# HEMGN Hemogen in Homo sapiens

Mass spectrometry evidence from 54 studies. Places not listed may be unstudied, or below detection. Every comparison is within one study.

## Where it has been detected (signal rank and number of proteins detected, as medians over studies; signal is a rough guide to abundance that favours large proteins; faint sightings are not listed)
  imBMEP-A cells | rank 370 of 3500 (1 study)
  H460 cells | rank 510 of 6500 (1 study)
  LOUCY cells | rank 530 of 3600 (1 study)
  HEL92.1.7 cells | rank 680 of 5800 (1 study)
  K562 cells | rank 820 of 6100 (21 studies, middle half 510 to 1100)
  vertebra | rank 870 of 5700 (1 study)
  mobilized peripheral blood CD34+ cells | rank 1200 of 8300 (1 study)
  CD34+ hematopoietic stem/progenitor cells | rank 1300 of 7000 (1 study)
  bone marrow plasma cells | rank 1300 of 5900 (1 study)
  skull | rank 1300 of 5100 (1 study)
  pelvis bone marrow | rank 1400 of 5500 (1 study)
  hematopoietic stem cells | rank 1200 of 3500 (1 study)
  pelvis | rank 1600 of 5400 (1 study)
  HEL cells | rank 1800 of 5500 (1 study)
  bone marrow reticulocytes | rank 1100 of 1700 (1 study)
  MM.1S cells | rank 2100 of 6100 (6 studies, 1200 to 3300)
  acute myeloid leukemia cells | rank 2100 of 4300 (1 study)
  vertebra bone marrow | rank 2800 of 5400 (1 study)
  T-ALL cells | rank 3300 of 7500 (1 study)
  CD34+ bone marrow cells | rank 2500 of 4100 (1 study)
  AML cells | rank 3300 of 6000 (1 study)
  testis | rank 3300 of 5700 (1 study)
  peripheral blood leukemia cells | rank 3300 of 5600 (1 study)
  KG-1a cells | rank 3500 of 6000 (1 study)
  mesenchymal stem cells | rank 4200 of 7500 (1 study)
  peripheral blood mononuclear cells | rank 4000 of 6300 (1 study)
  Jurkat cells | rank 4900 of 8400 (2 studies, 4800 to 5000)
  T-REx-293 cells | rank 5600 of 8900 (1 study)

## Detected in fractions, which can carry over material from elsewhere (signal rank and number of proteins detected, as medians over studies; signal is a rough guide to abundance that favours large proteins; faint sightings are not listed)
  K562 cells, NP-40-soluble fraction | rank 380 of 5400 (1 study)
  K562 cells, lysosomes | rank 1000 of 3700 (1 study)

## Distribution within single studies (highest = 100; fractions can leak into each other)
  HEL92.1.7 cells 100, OCI-AML5 cells 8, KG-1a cells 7, UT-7 cells 3, down to SET-2 cells 1
  MOLT-13 cells 100, COG-LL-317 cells 96, MOLT-17 cells 75, RPMI-8402 cells 66, down to 697 cells 2
  vertebra 100, skull 88, pelvis 49
  K562 cells 100, Jurkat cells 2
  K562 cells 100, MOLM-16 cells 2, NOMO-1 cells 2

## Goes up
  human acute myeloid leukemia cells sorted by cell-cycle state | quiescent (G0) vs cycling (G1) | 1.5x (n=3)
  FACS-sorted erythroid cells from in vitro differentiation of human CD34+ hematopoietic stem and progenitor cells | late basophilic stage vs proerythroblast/early basophilic stage | 2.7x (n=4)
  FACS-sorted erythroid cells from in vitro differentiation of human CD34+ hematopoietic stem and progenitor cells | polychromatophilic stage vs late basophilic stage | 2.9x (n=4)
  FACS-sorted erythroid cells from in vitro differentiation of human CD34+ hematopoietic stem and progenitor cells | orthochromatic stage vs polychromatophilic stage | 1.5x (n=4)
  human hematopoietic stem cells cultured ex vivo | day 11 vs day 7 of culture | 13x (n=4)
  lysosomes isolated by Lyso-IP from human K562 CRISPRi cells (total lysosomal extract) | ATP6V1E1 knockdown vs non-targeting control | 1.5x (n=3)
  human K562 chronic myeloid leukemia cells and their imatinib-resistant derivative ImR | imatinib-resistant ImR vs parental K562, both drug-free | 1.4x (n=4)
  human MCF-7 breast cancer cells FACS-sorted from 3D spheroids | co-culture with neural progenitor cells vs spheroids alone | 1.9x (n=4)

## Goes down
  human OCI-Ly7 diffuse large B cell lymphoma cells | EZH2 inhibitor vs DMSO | 2.2x (n=4)
  human OPM2 multiple myeloma cells | 3 nM carfilzomib (16 h) vs DMSO | 1.4x (n=3)

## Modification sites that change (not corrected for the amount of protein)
  S113 phosphorylation (Q9BXL5): human BL-2 Burkitt lymphoma cells | 30 min anti-IgM stimulation vs unstimulated, both with DMSO solvent | 2.4x lower (n=2)
  S113 phosphorylation (Q9BXL5): FACS-sorted erythroid cells from in vitro differentiation of human CD34+ hematopoietic stem and progenitor cells | orthochromatic stage vs polychromatophilic stage | 3.9x lower (n=4)
  S188 phosphorylation (Q9BXL5): FACS-sorted erythroid cells from in vitro differentiation of human CD34+ hematopoietic stem and progenitor cells | orthochromatic stage vs polychromatophilic stage | 2.7x higher (n=4)